# Zea mays ZEAMMB73_Zm00001d028887 Nicotianamine synthase [A0A1D6K0A7]

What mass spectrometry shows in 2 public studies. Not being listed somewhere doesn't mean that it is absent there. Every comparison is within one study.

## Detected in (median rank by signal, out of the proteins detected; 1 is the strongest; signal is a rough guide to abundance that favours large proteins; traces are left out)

- root — rank 520 of 990 (1 study)

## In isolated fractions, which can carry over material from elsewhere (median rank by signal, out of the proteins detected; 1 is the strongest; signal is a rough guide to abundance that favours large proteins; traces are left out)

- root, soluble fraction — rank 300 of 1100 (1 study)

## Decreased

- low nitrogen (10% N) vs high nitrogen (100% N) — roots of popcorn inbred line P2 (high nitrogen use efficiency) at V6 stage — quantified only in P2 high N (n=3)